# Proteins of vesicle fluid from Echinococcus multilocularis metacestodes grown in mice (rows 1–308 of 616)

Echinococcus multilocularis metacestodes, the larval tapeworm stage that causes alveolar echinococcosis, are fluid-filled vesicles bounded by a laminated and germinal layer. Here the vesicle fluid was collected from metacestodes grown in experimentally infected BALB/c mice and analysed by label-free mass spectrometry. Peptides were matched only against the parasite's predicted proteins, so host proteins were not sought.

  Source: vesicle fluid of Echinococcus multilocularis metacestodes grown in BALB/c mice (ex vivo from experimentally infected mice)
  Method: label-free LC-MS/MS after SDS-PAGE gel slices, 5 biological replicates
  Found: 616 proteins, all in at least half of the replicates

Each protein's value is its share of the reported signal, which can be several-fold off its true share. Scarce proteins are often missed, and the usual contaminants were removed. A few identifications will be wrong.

Tapeworm specific antigen B (EmuJ_000381500): 25%; EmuJ_000381200: 12%; EmuJ_000381100: 11%; EmuJ_000641100: 7.1%; EmuJ_000381400: 5.1%; N acetylated alpha linked acidic dipeptidase 2 (EmuJ_000908900): 4.4%; Proteinase inhibitor I25 cystatin (EmuJ_000849600): 4%; Actin (EmuJ_000061200): 2.8%; Tapeworm specific antigen B (EmuJ_000381600): 1.7%; Glycoprotein Antigen 5 (EmuJ_000184900): 1%; Histone H2A (EmuJ_000472600): 0.89%; Fructose-bisphosphate aldolase (EmuJ_000905600): 0.76%; Actin cytoplasmic type 5 (EmuJ_000036300): 0.75%; Expressed protein (EmuJ_000415200): 0.73%; Mastin (EmuJ_000085400): 0.71%; Gynecophoral canal protein (EmuJ_000824400): 0.68%; EmuJ_000388100;EmuJ_000387600.1: 0.64%; EmuJ_000579800: 0.62%; Histone H2B (EmuJ_000383700): 0.61%; Malate dehydrogenase, cytoplasmic (EmuJ_000417100): 0.6%; Basement membrane specific heparan sulfate (EmuJ_000701800): 0.52%; Elongation factor 1-alpha (EmuJ_000982200): 0.49%; EmuJ_000602100: 0.47%, found in 4 of 5; Heat shock 70 kDa protein 4 (EmuJ_001085400): 0.46%.
Actin cytoplasmic A3 (EmuJ_000407200): 0.44%; Peroxidasin (EmuJ_000733600): 0.42%; EmuJ_000790200: 0.41%; Expressed protein (EmuJ_000724500): 0.41%; Glyceraldehyde-3-phosphate dehydrogenase (EmuJ_000254600): 0.41%; EmuJ_000791700: 0.41%; Alpha-mannosidase (EmuJ_000704400): 0.39%; Basement membrane specific heparan sulfate (EmuJ_000575900): 0.38%; Neurogenic locus notch protein (EmuJ_000343000): 0.37%; Lysosomal alpha glucosidase (EmuJ_000141000): 0.35%; EmuJ_000672200: 0.34%; EmuJ_000824000: 0.33%; phosphoenolpyruvate carboxykinase (GTP) (EmuJ_000292700): 0.33%; Endophilin B1 (EmuJ_000550800): 0.33%; Prosaposin a preproprotein (EmuJ_000733100): 0.32%; Niemann Pick C2 protein (EmuJ_000682900): 0.29%; EmuJ_000485800: 0.28%; EmuJ_000661000;EmuJ_000660800.1: 0.28%; Enolase (EmuJ_000514200): 0.25%; Gynecophoral canal protein (EmuJ_000712600): 0.25%, found in 4 of 5; Aldo keto reductase family 1 member B4 (EmuJ_000156400): 0.25%; Expressed conserved protein (EmuJ_000227300): 0.25%; Elongation factor 2 (EmuJ_000865300): 0.24%; TonB box (EmuJ_000554900): 0.22%.
Tubulin alpha chain (EmuJ_000413200): 0.21%; Regulator of microtubule dynamics protein 1 (EmuJ_000907600): 0.19%; Spectrin alpha actinin (EmuJ_000689700): 0.19%, found in 4 of 5; phosphoglycerate mutase (2,3-diphosphoglycerate-dependent) (EmuJ_000799500): 0.18%; Expressed conserved protein (EmuJ_000359000): 0.18%; Sj ts4 protein (EmuJ_000393000): 0.18%; Isocitrate dehydrogenase [NADP] (EmuJ_001068500): 0.15%; Collagen type XI alpha 2 (EmuJ_000524200): 0.15%, found in 4 of 5; Hedgehog (EmuJ_001200300): 0.14%; beta-mannosidase (EmuJ_000789900): 0.14%; transketolase (EmuJ_000103100): 0.13%; EmuJ_000538300: 0.13%; Ferritin (EmuJ_000315600): 0.13%; Citrate synthase (EmuJ_001028500): 0.13%; THAP domain containing protein 4 (EmuJ_000567400): 0.12%; SPONdin extracellular matrix glycoprotein (EmuJ_000929500): 0.12%; Protein-L-isoaspartate O-methyltransferase (EmuJ_001133400): 0.12%; Filamin (EmuJ_000859700): 0.11%; Egf domain protein (EmuJ_000255800): 0.1%; Expressed conserved protein (EmuJ_000412500): 0.1%; Heat shock protein 90 (EmuJ_000008700): 0.098%; EmuJ_000554100: 0.096%; Tubulin beta chain (EmuJ_000202500): 0.093%; Malate dehydrogenase (EmuJ_001185000): 0.09%.
Acetyl coenzyme A hydrolase transferase (EmuJ_001087900): 0.088%; Alpha actinin sarcomeric (EmuJ_001096300): 0.087%; Microtubule associated protein 1S (EmuJ_000346700): 0.083%; Alpha-1,4 glucan phosphorylase (EmuJ_000501600): 0.082%; Endophilin B2 (EmuJ_000060900): 0.081%; Ndr (EmuJ_001065500): 0.079%; Neurofascin/L1/NrCAM C-terminal domain-containing protein (EmuJ_001058700): 0.078%; GTP-binding nuclear protein (EmuJ_000127100): 0.078%; UDP-glucose 4-epimerase (EmuJ_000984800): 0.077%; UTP--glucose-1-phosphate uridylyltransferase (EmuJ_000843500): 0.074%; Tubulin alpha chain (EmuJ_000886400): 0.073%; Non lysosomal glucosylceramidase (EmuJ_000876700): 0.073%; Mitochondrial import receptor subunit tom34 (EmuJ_000887500): 0.072%; E1 ubiquitin-activating enzyme (EmuJ_000711500): 0.065%; EmuJ_000654600;EmuJ_000654500.1: 0.063%; Nucleolin (EmuJ_000462200): 0.063%; Heat shock 70 kDa protein 4 (EmuJ_001085100): 0.063%; Actin modulator protein (EmuJ_000882500): 0.063%; nucleoside-diphosphate kinase (EmuJ_001117000): 0.062%; Gelsolin (EmuJ_000882300): 0.059%; Fras1 related extracellular matrix protein (EmuJ_000176400): 0.058%, found in 4 of 5; Uridylate-specific endoribonuclease (EmuJ_001132700): 0.057%; Eukaryotic translation elongation factor 1 (EmuJ_000113800): 0.057%; EmuJ_000655200: 0.056%.
Expressed conserved protein (EmuJ_000097200): 0.056%; mannosyl-oligosaccharide 1,3-1,6-alpha-mannosidase (EmuJ_000097600): 0.054%; Carboxypeptidase (EmuJ_000170200): 0.052%; Alpha actinin sarcomeric (EmuJ_000856100): 0.051%; Rho gdp dissociation inhibitor (EmuJ_001152900): 0.051%; Alpha tocopherol transfer protein (EmuJ_000757800): 0.049%; Adenylyl cyclase-associated protein (EmuJ_000897100): 0.049%; Glypican (EmuJ_000241300): 0.048%; Cathepsin d lysosomal aspartyl protease (EmuJ_000970500): 0.048%; Myosin heavy chain non muscle (EmuJ_000479300): 0.047%; Cathepsin L (EmuJ_000477200): 0.044%; Protocadherin 1 (EmuJ_000389000): 0.044%; Alpha-1,4 glucan phosphorylase (EmuJ_000501500): 0.043%; Synaptic vesicle membrane protein VAT 1 (EmuJ_000935200): 0.043%; TMEM9 (EmuJ_000419300): 0.042%; Endoplasmic reticulum chaperone BIP (EmuJ_000249600): 0.041%; SLIT and NTRK protein 5 (EmuJ_000485000): 0.041%; threonine--tRNA ligase (EmuJ_000375800): 0.04%; EmuJ_000626300: 0.039%, found in 4 of 5; Chitinase domain-containing protein 1 (EmuJ_000909300): 0.039%; Universal minicircle sequence binding protein UMSBP (EmuJ_000891600): 0.038%; Expressed protein (EmuJ_000055100): 0.038%; 14-3-3 protein beta:alpha (EmuJ_000364000): 0.037%; vesicle-fusing ATPase (EmuJ_000471600): 0.037%.
Fibulin (EmuJ_000223300): 0.037%; Protein disulfide-isomerase (EmuJ_001022300): 0.036%; Cat eye syndrome critical region protein 5 (EmuJ_000771600): 0.033%; DnaJ subfamily A (EmuJ_000101800): 0.033%; Papilin (EmuJ_001181950): 0.033%; L-threonine 3-dehydrogenase, mitochondrial (EmuJ_000511900): 0.032%; Major vault protein (EmuJ_000142500): 0.032%; ADP-ribosylation factor (EmuJ_000254750): 0.032%; Ubiquitin ribosomal protein L40 (EmuJ_001168600): 0.031%; Agrin (EmuJ_000061400): 0.031%; Tubulin beta chain (EmuJ_000569000): 0.029%; Retinaldehyde binding protein (EmuJ_001146700): 0.029%; glutamine--fructose-6-phosphate transaminase (isomerizing) (EmuJ_000097800): 0.029%; Eukaryotic translation initiation factor 5A (EmuJ_000749800): 0.029%; Tissue type plasminogen activator (EmuJ_000096600): 0.028%; Asparagine--tRNA ligase, cytoplasmic (EmuJ_000348300): 0.028%; Profilin (EmuJ_000122100): 0.027%; EG19 antigen (EmuJ_000342900): 0.027%, found in 4 of 5; arginine--tRNA ligase (EmuJ_000348100): 0.026%; Tubulin beta chain (EmuJ_000202600): 0.026%; Heat shock 70 kDa protein 4 (EmuJ_000938600): 0.026%; Ferritin (EmuJ_000382200): 0.026%; Aldo keto reductase (EmuJ_000156200): 0.025%; Calsyntenin 1 (EmuJ_000903100): 0.025%.
Protein DJ 1 (EmuJ_000135900): 0.025%; Phosphatase 2a inhibitor i2pp2a (EmuJ_000465500): 0.025%; dihydropyrimidinase (EmuJ_000953400): 0.025%; Rab GDP dissociation inhibitor (EmuJ_000767200): 0.024%; EmuJ_000595700: 0.024%; Calcium binding protein 39 (EmuJ_000203600): 0.023%; Immunoglobulin (EmuJ_000937300): 0.023%; Aldo keto reductase family 1 member B4 (EmuJ_000156300): 0.023%; Succinate--CoA ligase [ADP/GDP-forming] subunit alpha, mitochondrial (EmuJ_001199000): 0.023%; Laminin subunit gamma (EmuJ_000458400): 0.023%; Transforming protein RhoA (EmuJ_000246600): 0.022%; Peptidyl-prolyl cis-trans isomerase (EmuJ_000920600): 0.022%; EmuJ_000596300: 0.021%; Hypoxanthine phosphoribosyltransferase (EmuJ_000758800): 0.021%; Histone H2A (EmuJ_000927700): 0.02%; Prostaglandin H2 D isomerase (EmuJ_000459050): 0.02%; EmuJ_000178100: 0.02%; Ubiquitin conjugating enzyme E2 N (EmuJ_000334400): 0.02%; E2 ubiquitin-conjugating enzyme (EmuJ_001000100): 0.02%; Tegumental protein (EmuJ_000372400): 0.02%; Fructose-1,6-bisphosphatase isozyme 2 (EmuJ_000261600): 0.02%; Heat shock protein 60 (EmuJ_001190900): 0.02%; 14-3-3 protein (EmuJ_001192500): 0.02%; Lipase (EmuJ_000917500): 0.019%.
EmuJ_000629500: 0.019%; Fimbrin (EmuJ_000786800): 0.019%; UV excision repair protein RAD23 (EmuJ_000444000): 0.019%; Phosphoglycerate kinase (EmuJ_001043100): 0.019%; GMP synthase (glutamine-hydrolyzing) (EmuJ_001198000): 0.019%; Heat shock protein 90 (EmuJ_000723800): 0.018%; Phospholipase C (EmuJ_001071600): 0.018%, found in 4 of 5; Ras C3 botulinum toxin substrate 2 (EmuJ_000261400): 0.018%; Sulfhydryl oxidase (EmuJ_000245600): 0.017%; Expressed conserved protein (EmuJ_000724600): 0.017%; EmuJ_000595600: 0.017%; Calmodulin (EmuJ_000491400): 0.017%; Immunogenic protein ts11 (EmuJ_000543800): 0.017%; Laminin (EmuJ_000068100): 0.017%, found in 4 of 5; Nuclear migration protein nudC (EmuJ_000463400): 0.017%; Thioredoxin peroxidase (EmuJ_000913300): 0.017%; Heat shock protein kDa (EmuJ_001153900): 0.016%; Proteasome subunit alpha type (EmuJ_000682300): 0.016%, found in 4 of 5; 6-phosphogluconate dehydrogenase, decarboxylating (EmuJ_000846400): 0.016%; Expressed conserved protein (EmuJ_000537400): 0.016%; Triosephosphate isomerase (EmuJ_000416400): 0.016%; Tropomyosin (EmuJ_000787700): 0.016%; EmuJ_000635800;EmuJ_000635700.1: 0.015%; Stress-induced-phosphoprotein 1 (EmuJ_000264900): 0.015%.
Expressed conserved protein (EmuJ_000412400): 0.015%, found in 4 of 5; Collagen alpha 1V chain (EmuJ_000203400): 0.014%, found in 4 of 5; Tubulin beta chain (EmuJ_000955100): 0.014%; RNA helicase (EmuJ_000546900): 0.014%; Aconitate hydratase, mitochondrial (EmuJ_000158800): 0.014%; Tryptophan--tRNA ligase, cytoplasmic (EmuJ_000394100): 0.014%; Dynein light chain (EmuJ_000683300): 0.013%; cysteine--tRNA ligase (EmuJ_000793800): 0.013%; Beta-hexosaminidase (EmuJ_000901900): 0.013%, found in 3 of 5; EmuJ_000624500: 0.013%; Iron dependent peroxidase (EmuJ_001133900): 0.013%; Large ribosomal subunit protein P2 (EmuJ_000736400): 0.013%, found in 4 of 5; Glucosidase II subunit alpha (EmuJ_000716600): 0.013%, found in 3 of 5; Nascent polypeptide associated complex subunit (EmuJ_001007300): 0.013%; H(+)-transporting two-sector ATPase (EmuJ_000183100): 0.012%; Expressed conserved protein (EmuJ_000185100): 0.012%; NAD(P)H-hydrate epimerase (EmuJ_000736050): 0.012%; Carbonic anhydrase (EmuJ_000535400): 0.012%, found in 4 of 5; Zinc finger protein 26 (EmuJ_000920300): 0.012%; Aminoacyl tRNA synthase complex interacting (EmuJ_001100200): 0.012%; EmuJ_000637300: 0.012%; Expressed protein (EmuJ_000079700): 0.012%; Importin 5 (EmuJ_000063800): 0.012%; Galactokinase (EmuJ_001142200): 0.011%.
Histone H1 delta (EmuJ_000906000): 0.011%; Translationally controlled tumor protein (EmuJ_000058000): 0.011%; EGF region (EmuJ_000524400): 0.011%, found in 4 of 5; Serine protease inhibitor (EmuJ_001193100): 0.011%, found in 4 of 5; 10 kDa heat shock protein, mitochondrial (EmuJ_000320800): 0.011%; EmuJ_000591200: 0.011%; Serine/threonine-protein phosphatase (EmuJ_000779500): 0.011%; Thioredoxin fold (EmuJ_000359800): 0.011%; Expressed conserved protein (EmuJ_000936200): 0.01%; EmuJ_000655700: 0.01%, found in 4 of 5; EGF region (EmuJ_000056650): 0.01%, found in 4 of 5; Ornithine aminotransferase (EmuJ_001032200): 0.01%, found in 4 of 5; Discoidin domain containing receptor 2 (EmuJ_000769500): 0.01%, found in 3 of 5; Programmed cell death 6 interacting protein (EmuJ_000997550): 0.0098%; EmuJ_000629900: 0.0098%, found in 4 of 5; Syndecan (EmuJ_000968100): 0.0097%, found in 4 of 5; small monomeric GTPase (EmuJ_000207300): 0.0096%, found in 4 of 5; carbonyl reductase (NADPH) (EmuJ_000113500): 0.0096%; Vacuolar proton pump subunit B (EmuJ_001077900): 0.0096%; Multiple pdz domain protein (EmuJ_001151200): 0.0095%; Glutathione S transferase (EmuJ_000685900): 0.0094%; 14-3-3 protein epsilon (EmuJ_000231300): 0.0091%; Thyroid hormone receptor interactor 10 (EmuJ_000125900): 0.0091%, found in 4 of 5; Proteasome subunit alpha type (EmuJ_000750500): 0.009%.
Nipped-B protein (EmuJ_000060800): 0.0089%, found in 3 of 5; EmuJ_000618900: 0.0088%, found in 4 of 5; Adenosylhomocysteinase (EmuJ_000076900): 0.0087%, found in 4 of 5; Sh3 containing grb2 protein 3 (EmuJ_000903800): 0.0087%, found in 4 of 5; Spectrin alpha actinin (EmuJ_000151600): 0.0085%; Glypican (EmuJ_000778400): 0.0085%; Thioredoxin protein 1 (EmuJ_000317800): 0.0083%; Small GTP binding protein (EmuJ_000255300): 0.0082%; mannose-6-phosphate isomerase (EmuJ_000517700): 0.0082%; Major egg antigen p40 (EmuJ_000236400): 0.008%, found in 4 of 5; EmuJ_000609600: 0.0078%; Proliferation associated protein 2G4 (EmuJ_000781200): 0.0078%; receptor protein-tyrosine kinase (EmuJ_000075800): 0.0078%; Transaldolase (EmuJ_000092800): 0.0075%; Hsp90 chaperone protein kinase-targeting subunit (EmuJ_000920400): 0.0075%, found in 4 of 5; Large ribosomal subunit protein P1 (EmuJ_001195100): 0.0075%; Histone H1 gamma protein (EmuJ_000499100): 0.0075%, found in 4 of 5; Elongation factor 1 delta (EmuJ_000517100): 0.0074%, found in 4 of 5; Ribosomal protein (EmuJ_000776500): 0.0073%; Uncharacterized protein (EmuJ_000127000): 0.0072%; Expressed conserved protein (EmuJ_000907000): 0.0071%; Dynein light chain 1, cytoplasmic (EmuJ_000941000): 0.007%; alanine transaminase (EmuJ_000317500): 0.0069%, found in 3 of 5; Glutathione peroxidase (EmuJ_000374800): 0.0069%.
Glycosyltransferase 14 family member (EmuJ_000418900): 0.0069%; Heterolocus tagous nuclear ribonucleoprotein A1 (EmuJ_000806900): 0.0069%, found in 4 of 5; Peptidyl-prolyl cis-trans isomerase (EmuJ_001015600): 0.0068%; EmuJ_000622800: 0.0068%; Ras protein rab (EmuJ_000990600): 0.0068%, found in 4 of 5; Expressed protein (EmuJ_000301100): 0.0068%, found in 4 of 5; EmuJ_000989200: 0.0067%, found in 4 of 5; EmuJ_000639100: 0.0067%, found in 4 of 5; Procollagen type XV (EmuJ_000729300): 0.0066%, found in 3 of 5; RNA helicase (EmuJ_000150000): 0.0065%; Expressed protein (EmuJ_000235800): 0.0065%; SUMO-conjugating enzyme UBC9 (EmuJ_000452700): 0.0065%; 14-3-3 protein zeta:delta (EmuJ_001060100): 0.0064%; Abnormal EMBroylocus tagsis family member emb 9 (EmuJ_000139900): 0.0062%, found in 4 of 5; EmuJ_000640700: 0.0062%, found in 4 of 5; Ras protein Rab 7a (EmuJ_000244200): 0.0062%, found in 4 of 5; KH domain containing RNA binding signal (EmuJ_000507000): 0.006%, found in 4 of 5; Protocadherin 9 (EmuJ_001045100): 0.006%; Biotin protein ligase (EmuJ_000518400): 0.006%; Heterolocus tagous nuclear ribonucleoprotein A1 (EmuJ_000807100): 0.0059%, found in 4 of 5; Subfamily M14A unassigned peptidase (EmuJ_000814400): 0.0059%; EmuJ_000381800: 0.0059%; Telomerase protein component 1 (EmuJ_001036600): 0.0058%, found in 4 of 5; Dynein light chain (EmuJ_000684700): 0.0058%.
EmuJ_000624850: 0.0058%, found in 4 of 5; EmuJ_000636500: 0.0058%; EmuJ_000617000: 0.0058%; Aspartate--tRNA ligase, cytoplasmic (EmuJ_000777100): 0.0057%, found in 4 of 5; T complex protein 1 subunit zeta (EmuJ_000140900): 0.0056%, found in 3 of 5; Steroid dehydrogenase (EmuJ_000953000): 0.0056%, found in 4 of 5; FABP1 (EmuJ_000550000): 0.0056%; Collagen alpha v chain (EmuJ_001190600): 0.0055%, found in 4 of 5; Lipid transport protein N terminal (EmuJ_000684200): 0.0054%, found in 4 of 5; Palmitoyl-protein thioesterase 1 (EmuJ_000468100): 0.0054%, found in 4 of 5; Aminopeptidase (EmuJ_000350500): 0.0054%, found in 4 of 5; Adenylosuccinate synthetase (EmuJ_001056900): 0.0053%, found in 4 of 5; EmuJ_000653100: 0.0053%, found in 3 of 5; Follistatin (EmuJ_000278400): 0.0053%, found in 4 of 5; GCS light chain (EmuJ_000887650): 0.0052%; Mesencephalic astrocyte-derived neurotrophic factor homolog (EmuJ_001163400): 0.0052%; Glucosamine 6-phosphate N-acetyltransferase (EmuJ_000065000): 0.0051%, found in 3 of 5; Small ribosomal subunit protein eS1 (EmuJ_001011600): 0.0051%, found in 4 of 5; L-lactate dehydrogenase (EmuJ_000007100): 0.005%; EmuJ_000644000: 0.0049%.

Antigen B subunits, small lipid-binding proteins specific to tapeworms, fill the top of the list, with AgB8/3a (EmuJ_000381500) first, followed by the products of EmuJ_000381200 and EmuJ_000381100. A cystatin-type proteinase inhibitor, an N-acetylated alpha-linked acidic dipeptidase and glycoprotein antigen 5 also rank high. Actin, histones and glycolytic enzymes are present as well, which likely reflects release from the germinal layer cells.